Title: LOC103627358, glycerophosphodiester phosphodiesterase in Zea mays

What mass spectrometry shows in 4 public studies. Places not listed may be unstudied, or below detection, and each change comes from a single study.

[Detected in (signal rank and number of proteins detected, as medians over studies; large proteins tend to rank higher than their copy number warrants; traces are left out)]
- leaf: rank 450 of 1500 (1 study)
- root: rank 400 of 1000 (3 studies, 230 to 680)
- root (Zea mays with Herbaspirillum seropedicae): rank 660 of 1000 (1 study)

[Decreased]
- PEG osmotic stress vs control in tolerant line — leaves of popcorn maize seedlings of the osmotic-tolerant inbred line 1824-2 — 2.8× (n=3)
- PEG osmotic stress vs control in sensitive line — leaves of popcorn maize seedlings of the osmotic-sensitive inbred line 1877-3 — 2.2× (n=3)
- Herbaspirillum seropedicae HRC54 inoculation vs uninoculated — roots of maize seedlings (var. Dekalb 7815) grown in CaCl2 solution — 1.7× (n=3)